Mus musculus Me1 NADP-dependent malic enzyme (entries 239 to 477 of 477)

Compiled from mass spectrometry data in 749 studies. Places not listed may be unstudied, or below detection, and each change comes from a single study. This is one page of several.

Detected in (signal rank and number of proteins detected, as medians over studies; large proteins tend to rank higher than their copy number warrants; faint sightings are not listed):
• mini-oocytes; no. 2900 of 6000 (1 study)
• microglia; no. 3000 of 6100 (8 studies, middle half 2200 to 3600)
• cortical GFP-negative cells; no. 2400 of 3900 (2 studies, 2200 to 2600)
• preosteoclasts; no. 2800 of 5600 (1 study)
• KP-1 cells; no. 2300 of 3600 (1 study)
• calvaria; no. 2800 of 4600 (1 study)
• cytotoxic T cells; no. 3400 of 6800 (2 studies, 3200 to 3600)
• bone marrow; no. 3600 of 7600 (2 studies, 2200 to 5000)
• intestinal epithelial cells; no. 3500 of 7300 (1 study)
• embryo head; no. 3600 of 7400 (1 study)
• neural progenitor cells; no. 2900 of 4600 (2 studies, 1300 to 4500)
• colon (Mus musculus with Citrobacter rodentium); no. 3100 of 4700 (1 study)
• γδT17 cells; no. 3600 of 6100 (1 study)
• retinal progenitor cells; no. 3200 of 4700 (1 study)
• distal colon; no. 3600 of 6000 (1 study)
• colon epithelial cells; no. 3700 of 5800 (4 studies, 710 to 4200)
• pluripotent stem cells; no. 4100 of 7000 (1 study)
• peritoneal macrophages; no. 4200 of 6800 (1 study)
• mast cells; no. 4200 of 6600 (1 study)

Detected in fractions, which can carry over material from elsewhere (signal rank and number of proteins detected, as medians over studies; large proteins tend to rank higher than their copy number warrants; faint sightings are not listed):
• gonadal white adipocytes, culture medium; no. 100 of 6900 (1 study)
• hepatocytes, culture medium; no. 57 of 1400 (1 study)
• retina, membranes; no. 110 of 4200 (1 study)
• liver, post-nuclear supernatant; no. 120 of 3800 (1 study)
• SCLC cells, extracellular vesicles; no. 100 of 2300 (1 study)
• embryonic fibroblasts, cytoplasm; no. 100 of 2000 (1 study)
• gastrocnemius muscle, soluble fraction; no. 160 of 4300 (1 study)
• embryonic fibroblasts, chromatin gradient fraction 4; no. 120 of 1900 (1 study)
• pancreatic cancer cells, culture medium; no. 140 of 2800 (1 study)
• retina photoreceptor segments, photoreceptor segments; no. 150 of 3000 (1 study)
• 8661 pancreatic cancer cells, culture medium; no. 150 of 2600 (1 study)
• embryonic fibroblasts, chromatin gradient fraction 5; no. 74 of 570 (1 study)
• liver, cytoplasm; no. 260 of 6600 (1 study)
• brain, synaptic vesicles; no. 190 of 3100 (1 study)
• retina outer nuclear layer, outer nuclear layer; no. 190 of 3200 (1 study)
• skeletal muscle, cytosol; no. 140 of 1500 (1 study)
• liver, membranes; no. 220 of 3500 (1 study)
• Renca cells, extracellular vesicles; no. 140 of 840 (1 study)
• astrocytes, culture medium; no. 290 of 3400 (1 study)
• Tm1 cells, culture medium; no. 170 of 940 (1 study)
• 9091 pancreatic cancer cells, culture medium; no. 320 of 2700 (1 study)
• testis, 80S ribosomes; no. 230 of 1400 (1 study)
• skeletal muscle, soluble fraction; no. 340 of 3100 (1 study)
• mesothelial cells, cytosol; no. 410 of 4200 (1 study)
• small intestine, extracellular vesicles; no. 200 of 900 (1 study)
• urinary bladder, integral membranes; no. 290 of 1800 (1 study)
• primary hepatocytes, culture medium; no. 360 of 2900 (1 study)
• cortical neurons, membranes; no. 320 of 1900 (1 study)
• cerebral cortex, synaptoneurosomes; no. 710 of 8600 (1 study)
• reprogrammed hepatocytes, culture medium; no. 320 of 1700 (1 study)
• heart, membranes; no. 550 of 4900 (1 study)
• liver, extracellular vesicles; no. 290 of 1400 (1 study)
• liver, mitochondria; no. 350 of 1900 (2 studies, 290 to 410)
• small intestinal epithelial cells, cytosol; no. 580 of 4900 (1 study)
• cortical neuron neurites, neurites; no. 560 of 4500 (1 study)
• cortical cultures, culture medium (Mus musculus with Human alphaherpesvirus 1); no. 420 of 2600 (1 study)
• cortical neurons, axons; no. 300 of 1100 (1 study)
• MC38 cells, culture medium; no. 370 of 1800 (1 study)
• frontal cortex, synaptosomes; no. 520 of 3000 (1 study)
• brain endothelial cells, culture medium; no. 430 of 2000 (1 study)
• hippocampus, cytosol; no. 880 of 7800 (1 study)
• spinal cord, insoluble fraction; no. 620 of 3800 (1 study)
• cortical cultures, culture medium; no. 510 of 2500 (1 study)
• hippocampus, FACS-sorted mossy fiber synaptosomes; no. 500 of 2400 (1 study)
• iKras PDAC cells, OOPS organic phase; no. 530 of 2600 (1 study)
• primary hepatocytes, insoluble fraction; no. 490 of 2200 (1 study)
• dermal microvascular endothelial cells, extracellular vesicles; no. 610 of 3300 (1 study)
• hepatic stellate cells, cytosol; no. 590 of 3100 (1 study)
• hippocampus, P2 membrane fraction; no. 570 of 2900 (1 study)
• embryonic fibroblasts, membranes; no. 660 of 3700 (1 study)
• cancer-associated fibroblasts, culture medium; no. 640 of 3400 (1 study)
• C2C12 cells, cytoplasm; no. 920 of 6900 (1 study)
• kidney, nuclear extract; no. 960 of 7200 (1 study)
• hippocampus, synaptosomes; no. 800 of 4900 (4 studies, 530 to 950)
• brain, membranes; no. 720 of 3900 (3 studies, 320 to 900)
• brain, synaptoneurosomes; no. 740 of 4300 (1 study)
• lung, extracellular vesicles; no. 600 of 2600 (1 study)
• brown adipose tissue, mitochondria; no. 630 of 2900 (2 studies, 450 to 810)
• cortical neuron soma, soma; no. 900 of 5800 (1 study)
• cerebral cortex, cytosol; no. 1100 of 8200 (1 study)
• kidney, extracted fraction; no. 590 of 2300 (1 study)
• cerebral cortex, synaptosomes; no. 1000 of 6400 (2 studies, 980 to 1000)
• liver, nuclear extract; no. 1000 of 6500 (1 study)
• heart left ventricle, soluble fraction; no. 780 of 3800 (1 study)
• liver, nucleus; no. 680 of 2800 (1 study)
• primary myoblasts, cytoplasm; no. 810 of 3800 (1 study)
• lung, nuclear extract; no. 1300 of 7400 (1 study)
• brain and spinal cord, myelin; no. 1100 of 4400 (1 study)
• brain microvessels, microvascular fragments; no. 2000 of 9100 (1 study)
• striatum, synaptosomes; no. 2100 of 7800 (1 study)

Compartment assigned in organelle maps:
• cytoplasm; liver

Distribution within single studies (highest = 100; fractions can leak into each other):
• right ventricle 100, left ventricle 91, right atrium 63, left atrium 45
• kidney 100, liver 91, brain 20
• kidney 100
• tendon 100, muscle-tendon junction 22, skeletal muscle 19
• cultured microglia 100, BV-2 cells 59, microglia 25
• kidney 100, liver 78, brain 22
• gonadal adipose tissue 100, subcutaneous white adipose tissue 96, kidney 42, skeletal muscle 36, down to bone marrow 2
• fractions of neural stem cells: cytosol 100, whole 64, nucleus 33
• rod photoreceptors 100, cone photoreceptors 96, retina 24
• fractions of 4T1 cells: 2800 g pellet 100, large extracellular vesicles 86, motile vesicles 78, blebbisomes 54, down to small extracellular vesicles 29

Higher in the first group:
• low-quality vs standard-quality feeder layer, medium at 16 h — conditioned medium of lethally irradiated mouse 3T3-J2 fibroblast feeder cells — 2.8× (n=3)
• trametinib plus nintedanib (3 days) vs untreated — secreted proteins in concentrated culture supernatant of mouse 9091 pancreatic cancer cells — 1.9× (n=3)
• trametinib plus nintedanib (7 days) vs untreated — secreted proteins in concentrated culture supernatant of mouse 9091 pancreatic cancer cells — 2× (n=3)
• obese vs lean mice, ultracentrifugation-isolated AdEVs — adipocyte-derived extracellular vesicles from epididymal white adipose tissue of male C57BL/6J mice, isolated by ultracentrifugation — 2.1× (n=4)
• obese vs lean mice, SEC-isolated AdEVs — adipocyte-derived extracellular vesicles from epididymal white adipose tissue of male C57BL/6J mice, isolated by size-exclusion chromatography — 24× (n=4)
• mTOR inhibitor (5 days) vs normal E4.5 — single pre-implantation mouse embryos — 2× (n=4)
• 5 days after Trypanosoma brucei brucei infection vs before infection, in haptoglobin-knockout mice — blood plasma of haptoglobin-knockout mice — 3× (n=4)
• cold (6 °C) for 7 days vs thermoneutrality (30 °C) — crude mitochondrial fraction from brown adipose tissue of adult mice — quantified only in cold 7 d (n=3)
• Dot1l knockout vs wild type — mouse CD8 T cells activated and expanded in culture for 8 days — quantified only in Dot1l KO (n=4)
• Beng50 vs untreated, wild-type cells — cultured mouse cells with wild-type ZNG1 — 1.6× (n=4)
• Hpb infection (day 14) vs naive, in control mice — duodenum of adult MCPT5WT x ST2f/f littermate control mice — 3.2× (n=4)
• Clpp knockout plus Lonp1 knockdown vs control — immortalized mouse embryonic fibroblasts — 1.6× (n=3)
• 2i + LIF medium vs serum + LIF medium — 46C mouse embryonic stem cells — 1.6× (n=2)
• Lsd1 knockout vs wild type — mouse CCE embryonic stem cells — 1.5× (n=4)
• heterozygous Chchd10 mutant knock-in vs wild type — heart tissue of mice — 1.6× (n=4)
• cardiac-specific Cox10 knockout vs wild type — heart of young mice — 1.4× (n=5)
• LPS (24 h) vs untreated, in wild type cells — immortalized adult-derived mouse microglial (IMG) cells — 1.8× (n=3)
• LPS (24 h) vs untreated, in Kdm5b knockout cells — immortalized adult-derived mouse microglial (IMG) cells — 1.8× (n=3)
• differentiated enterocyte-like state (Wnt inhibition with IWP-2) vs crypt-like state (Wnt stimulation with CHIR99021) — mini-gut organoids grown from mouse Lgr5+ intestinal stem cells in Matrigel — 2× (n=3)
• differentiated enterocyte-like state (Wnt inhibition with IWP-2) vs crypt-like state (Wnt stimulation with CHIR99021) — culture medium of mini-gut organoids grown from mouse Lgr5+ intestinal stem cells — 1.9× (n=2)
• differentiated (Wnt inhibition, IWP-2) vs crypt-like (Wnt stimulation, CHIR99021) — mini-gut organoids grown in Matrigel from mouse Lgr5+ intestinal stem cells — 2× (n=3)
• Foxn1 overexpression vs GFP control, both in normoxia — cultured mouse keratinocytes co-cultured with dermal fibroblasts — 3.1×
• Foxn1 overexpression vs GFP control, both in hypoxia — cultured mouse keratinocytes co-cultured with dermal fibroblasts — 3.9×
• 4 weeks vs 1 week of age — kidney of C57BL/6J mice — 7.5× (n=10)
• high-fat diet, L-NAME and chronic hypoxia vs standard chow diet — left ventricle of adult mice — 1.5× (n=5)
• postnatal day 1 vs embryonic day 15.5, wild type — whole lenses of postnatal day 1 C57BL/6J mice vs whole lenses of embryonic day 15.5 C57BL/6J mice — 1.5× (n=3)
• postnatal day 30 vs postnatal day 1, wild type — whole lenses of postnatal day 30 C57BL/6J mice vs whole lenses of postnatal day 1 C57BL/6J mice — 1.6× (n=3)
• Coasy ASO vs control ASO, both on CDAHFD — liver of mice — 2.2× (n=6)
• 4 weeks vs 1 week of age — liver of C57BL/6J mice — 17× (n=10)
• lanifibranor (30 mg/kg, 21 days) vs vehicle — liver of female Lal-/- (lysosomal acid lipase-deficient) mice — 5.1× (n=4)
• hepatocyte-specific Atg7 knockout vs control — cytoplasmic fraction of livers from 3-month-old C57BL/6 mice — 2.7×
• with gut microbiota vs germ-free, both fed high linoleic safflower oil diet — liver of mice — 2.4× (n=5)
• cisplatin-treated alveolar lesions vs vehicle-treated central lesions — microdissected small cell lung cancer tumor areas from formalin-fixed lungs of RPF genetically engineered mice — 3.5× (n=3)
• Neisseria OMVs (50 µg/mL, 24 h) vs PBS — mouse macrophages in culture — 1.7× (n=3)
• IL-4 and IL-33 vs untreated — cultured primary mouse mast cells — 1.9× (n=4)
• IgE, IL-4 and IL-33 vs untreated — cultured primary mouse mast cells — 2.2× (n=4)
• osmotic stress (sucrose 450 mosm/L, 24 h) vs control medium, both Bpgm knockdown — mouse embryonic fibroblast (MEF) cells — 1.5× (n=5)
• lean-mouse adipocyte EVs (ultracentrifugation) vs vehicle — SILAC heavy-labelled mouse MIN6 insulinoma cells — 1.6× (n=4)
• obese-mouse adipocyte EVs (ultracentrifugation) vs vehicle — SILAC heavy-labelled mouse MIN6 insulinoma cells — 1.8× (n=4)
• E15.5 vs E14 — neocortex lysate of CD-1 mice — 2.3× (n=3)
• P0 vs E17 — neocortex lysate of CD-1 mice — 2.9× (n=3)
• postnatal day 5 vs day 2 — oocytes isolated from mouse ovaries — 7.6× (n=6)
• postnatal day 10 vs day 5 — oocytes isolated from mouse ovaries — 1.5× (n=6)
• postnatal day 15 vs day 10 — oocytes isolated from mouse ovaries — 2.1× (n=6)
• cerulein-induced acute pancreatitis vs sham — pancreas of mice — 3.7× (n=6)
• beta-cell Vps41 knockout vs floxed control — pancreatic islets of female mice — 2.1× (n=3)
• overfeeding-induced obesity vs ad libitum obesity — conditioned medium from ex vivo cultured perigonadal adipose tissue of adult male C57BL/6J mice — 3.1× (n=5)
• hormone pellet (8 weeks) vs untreated — prostate tissue of mice — 2.4× (n=7)
• Mfn2 knockout vs control, at 8 weeks — YFP-high sorted Purkinje neurons of mice — 2.6× (n=3)
• early diplotene vs late pachytene spermatocytes — sorted male germ cells from mouse testis — 1.8× (n=3)
• cold (5 °C) vs thermoneutral (30 °C), 3 weeks — subcutaneous white adipose tissue of male C57BL/6J mice — 3.8× (n=5)
• hypoxia vs normoxia, wild type — murine T cells — 4.9× (n=4)
• 5% protein vs 20% protein diet, both high-carbohydrate, wild type — white adipose tissue of mice — 2.9× (n=4)
• IL-1β and IL-23 (psoriatic) vs IL-7 alone (homeostatic) — in vitro-expanded IL-17-producing γδ T cells from mouse lymph nodes — 1.9× (n=12)

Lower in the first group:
• Lactobacillus reuteri lysate vs untreated, day 8 of differentiation — 3T3-L1 adipocytes differentiated in culture — 1.9× (n=4)
• high-fat diet vs regular chow diet, 3 months — aorta of Ldlr-deficient mice — 1.8× (n=4)
• high-fat diet vs regular chow diet, 6 months — aorta of Ldlr-deficient mice — 2.5× (n=4)
• blastocyst vs full-grown oocyte — blastocysts from C57BL/6J female x PWK/PhJ male mice, cultured in vitro from 8-cell embryos vs full-grown oocytes of C57BL/6J female mice — 2.7× (n=2)
• aged vs postnatal day 25 — brain of mice — 5.5× (n=3)
• high-fat diet vs normal chow diet — interscapular brown adipose tissue of mice — 2.7× (n=4)
• 12 weeks high-fat diet vs chow diet, in wild type — brown adipose tissue of mice — 5.6× (n=4)
• insulin (10 nM, 6 h) vs untreated — conditioned serum-free medium of differentiated C2C12 myotubes — 1.6× (n=5)
• Usp30 knockout vs wild type, IL-2 maintained — in vitro activated cytotoxic T lymphocytes from mouse, maintained in IL-2 — 5.6× (n=4)
• Usp30 knockout vs wild type, both restimulated with anti-CD3 for 4.5 h — in vitro activated cytotoxic T lymphocytes from mouse, maintained in IL-2 — 4.3× (n=4)
• Usp30 knockout vs wild type, both restimulated with anti-CD3 for 4.5 h plus cycloheximide — in vitro activated cytotoxic T lymphocytes from mouse, maintained in IL-2 — 5.8× (n=4)
• CYLD-deficient vs wild-type, day 3 of reprogramming — mouse embryonic fibroblasts and early iPSC colonies during reprogramming with Yamanaka factors — 2.3× (n=3)
• CYLD-deficient vs wild-type, day 4 of reprogramming — mouse embryonic fibroblasts and early iPSC colonies during reprogramming with Yamanaka factors — 4.4× (n=3)
• Dmxl1 and Dmxl2 double knockout vs control sgRNA — conditioned Opti-MEM medium (secretome) of doxycycline-induced Cas9 mouse embryonic fibroblasts — 2.1× (n=5)
• 48 h of epiblast-like cell induction vs untreated — mouse embryonic stem cells (E14TG2a) differentiated towards epiblast-like cells — 1.9× (n=4)
• 72 h of epiblast-like cell induction vs untreated — mouse embryonic stem cells (E14TG2a) differentiated towards epiblast-like cells — 2.7× (n=4)
• serum/LIF steady state vs 2iL ground state — mouse E14Tg2a embryonic stem cells — 6.5× (n=3)
• epiblast-like stem cells (72 h) vs 2iL ground state — mouse E14Tg2a embryonic stem cells — 5× (n=3)
• 2iL to serum/LIF for 3 days vs 2iL — mouse E14Tg2a embryonic stem cells — 3.4× (n=3)
• 2iL to serum/LIF for 7 days vs 2iL — mouse E14Tg2a embryonic stem cells — 3.3× (n=3)
• CHIR99021 only (PD0325901 withdrawn) for 1 day vs 2iL — mouse E14Tg2a embryonic stem cells — 1.7× (n=3)
• wild-type LSD1 rescue vs Lsd1 knockout — mouse CCE embryonic stem cells — 1.5× (n=4)
• catalytic-mutant LSD1 (A540E/K662A) rescue vs Lsd1 knockout — mouse CCE embryonic stem cells — 1.5× (n=4)
• 4 weeks high-fat diet then 4 weeks chow vs 8 weeks regular chow — epididymal visceral white adipose tissue of mice — 2.7× (n=5)
• COX10 knockout vs wild type — gastrocnemius muscle of adult male mice — 3.5× (n=3)
• 120 h vs 0 h — mouse embryonic stem cell-derived gastruloids — 2.7× (n=3)
• medium from Atg7 knockout adipocytes vs medium from wild type adipocytes, both on high-fat diet — medium conditioned for 24 h by gonadal white adipose tissue adipocytes from high-fat-diet-fed mice — 3.8× (n=4)
• Bud23 knockout (Mck-Cre) vs Cre-negative littermate control — hearts of 26-day-old Bud23 fl/fl mice — 2× (n=3)
• Rbm20-R636Q homozygous (DCM) vs wild type, both given PBS — hearts of mice — 1.4× (n=4)
• high-fat diet-induced obesity vs chow-fed control — inguinal white adipose tissue of adult male C57BL/6J mice — 1.9× (n=5)
• unilateral ureteral obstruction vs sham operation — kidney of adult mice — 5.5× (n=5)
• Slc6a6 (TauT) knockout vs wild type — Lin-negative leukemia stem cells sorted from spleens of leukemic mice — 1.6× (n=5)
• DEN-induced tumor vs saline-treated liver — mitochondria isolated from liver of adult C3H/HeJ mice — 6.3× (n=8)
• Apc/Smad4 intestinal cancer cachexia vs wild-type littermates, females — liver of C57BL/6N-background mice — 2.4× (n=2)
• Apc/Smad4 intestinal cancer cachexia vs wild-type littermates, males — liver of C57BL/6N-background mice — 2.9× (n=2)
• SEKI melanoma xenograft cachexia vs tumour-free controls, females — liver of BALB/c nude mice — 2.1× (n=2)
• SEKI melanoma xenograft cachexia vs tumour-free controls, males — liver of BALB/c nude mice — 1.9× (n=2)
• CDAHFD vs regular chow — liver of mice — 2.5× (n=6)
• MYC-driven hepatocellular carcinoma (MYC on) vs normal liver (MYC off) — liver of LAP-tTA/tetO-MYC mice — 2.2× (n=9)
• high-fat diet vs chow diet, both vehicle-treated — liver tissue of adult male C57BL/6N mice on a high-fat diet vs liver tissue of adult male C57BL/6N mice on a chow diet — 1.7× (n=3)
• high-fat diet alternating with ketogenic diet vs high-fat diet alone — liver of adult male C57BL/6J mice — 3.2× (n=2)
• hepatocyte Tsc1 knockout vs wild type — livers of adult female mice after 24 h fasting — 1.9× (n=4)
• hepatocyte Tsc1 knockout with RagA GTP vs wild type — livers of adult female mice after 24 h fasting — 2.6× (n=4)
• liver-specific Lonp1 knockout vs wild type — liver of mice — 2.1× (n=3)
• cold (5 °C) vs thermoneutral (30 °C), 3 weeks — liver of male C57BL/6J mice — 1.6× (n=8)
• arachidonic acid-rich ARASCO oil diet vs standard HFFC diet, in Faah S268D knock-in mice — liver of adult mice fed a high-fat, high-fructose, high-cholesterol (HFFC) diet — 1.5× (n=7)
• C26 tumour-bearing cachexia vs PBS control, both vehicle-treated — liver of adult male CD2F1 mice — 1.9× (n=4)
• long-acting glucagon analogue vs vehicle, chow diet — liver of mice — 2.2× (n=4)
• high-fat diet vs low-fat diet — liver of mice — 2.2× (n=5)
• 32 °C vs 37 °C, both in 350 mOsm/l medium — quiescent primary lung fibroblasts from mice, grown to confluence in culture — 1.3× (n=2)
• Ndufs4 knockout vs non-targeting control — allograft tumors of mouse melanoma cells grown in C57BL/6 mice — 1.3× (n=4)
• 4F mini-oocytes (day 21) vs in vivo fully grown oocytes — oocyte-like cells (mini-oocytes) induced in culture from mouse embryonic stem cells vs fully grown oocytes collected from ovaries of mice — 1.6× (n=3)
• valinomycin with oleic acid vs valinomycin alone — mouse NIH-3T3 fibroblasts — 1.7× (n=3)
• heat stress vs control — mouse RAW264.7 macrophage cells — 1.6× (n=3)
• rd10 retinal degeneration vs wild type — retinas of young adult C57BL/6J mice raised in the dark until P28 then in cyclic light — 1.6× (n=6)
• Pkp2 conditional knockout vs control — right ventricle of mice — 1.3× (n=5)
• smooth muscle-specific LRP1 knockout vs wild type — superior mesenteric artery of 14-week-old mice — 1.8× (n=4)
• exercise training vs sedentary — triceps muscle of mice — 1.5× (n=5)

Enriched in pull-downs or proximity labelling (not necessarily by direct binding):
• doxycycline-induced V2 complementation vs no doxycycline — BiCAP GFP-trap pull-downs of FAM134B1-Venus fragment complexes from C2C12 myotubes — 3.5× (n=4)
• HA ribosome pull-down vs control without HA, sham surgery — TRAP eluates from hearts of RiboTag mice — 2× (n=4)
• B2 SINE 5' fragment RNA pull-down vs biotin-only pull-down — sciatic nerve axoplasm of mice, pulled down with biotinylated RNA — 3× (n=3)
• B2 SINE 3' fragment RNA pull-down vs biotin-only pull-down — sciatic nerve axoplasm of mice, pulled down with biotinylated RNA — 2.6× (n=3)

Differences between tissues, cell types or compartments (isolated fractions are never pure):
• MoVes vs small EVs — extracellular vesicles from mouse 4T1 breast cancer cells — 3.1× higher (n=3)
• brain capillary fraction vs whole brain lysate — Mus musculus — 6.4× lower (n=4)
• isolated brain endothelial cells vs full brain tissue — Mus musculus — 4.8× lower (n=4)
• dentate gyrus granule cells vs CA pyramidal cells — Mus musculus — 2.2× lower (n=2)
• kidney vs brain — Mus musculus — 4.9× higher (n=2)
• kidney vs brain — Mus musculus — 4.5× higher (n=2)
• left atrium vs left ventricle — heart tissue of mice — 2× lower (n=3)
• lobule layer 8 vs lobule layer 1 — hepatocytes sorted by CD73 and E-cadherin from mouse liver — 1.6× lower (n=5)
• liver vs brain — Mus musculus — 4.5× higher (n=2)
• liver vs brain — Mus musculus — 3.6× higher (n=2)
• lung vs kidney — Mus musculus — quantified only in kidney (n=3)
• lung vs liver — Mus musculus membranes — 87× lower (n=3)
• lung vs liver, ZT10 — Mus musculus nuclear extract — 5.4× lower (n=3)
• nucleus vs whole cell input — mouse neural stem cells — 1.9× lower (n=4)
• nucleus vs cytosol — mouse neural stem cells — 3× lower (n=4)
• epithelial cell-enriched fraction vs whole jejunum tissue — Mus musculus — 2.3× lower (n=9)
• tendon vs central muscle — soleus muscle of mice, dissected into parts — 4.8× higher (n=4)
• tendon vs muscle-tendon junction — soleus muscle of mice, dissected into parts — 3.8× higher (n=4)

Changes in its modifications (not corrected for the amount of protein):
• K26 ubiquitination (K-ε-GG remnant) (P06801): high-fat diet vs low-fat diet — liver of mice — 2.5× lower (n=5)
• K362 ubiquitination (K-ε-GG remnant) (P06801): high-fat diet vs low-fat diet — liver of mice — quantified only in low-fat diet (n=5)
• K476 ubiquitination (K-ε-GG remnant) (P06801): high-fat diet vs low-fat diet — liver of mice — 2.8× lower (n=5)
• K476 ubiquitylation (GlyGly on lysine) (P06801): MuRF1 overexpression vs empty vector control — tibialis anterior muscle of adult C57BL/6 mice electroporated with plasmid — 1.5× lower (n=4)
• K492 ubiquitination (K-ε-GG remnant) (P06801): high-fat diet vs low-fat diet — liver of mice — 3× lower (n=5)